# actr2b, Actin-related protein 2-B, Danio rerio

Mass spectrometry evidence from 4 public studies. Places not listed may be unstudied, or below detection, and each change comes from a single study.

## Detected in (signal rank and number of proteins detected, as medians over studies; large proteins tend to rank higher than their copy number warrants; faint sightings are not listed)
• PAC2 cells	rank 200 of 6400 (1 study)
• atrium	rank 1100 of 5300 (1 study)
• retina	rank 550 of 1300 (1 study)
• ventricle	rank 1200 of 5000 (1 study)

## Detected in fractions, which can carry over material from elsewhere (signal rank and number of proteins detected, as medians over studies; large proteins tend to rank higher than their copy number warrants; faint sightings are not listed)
• lens, nucleus	rank 390 of 1500 (1 study)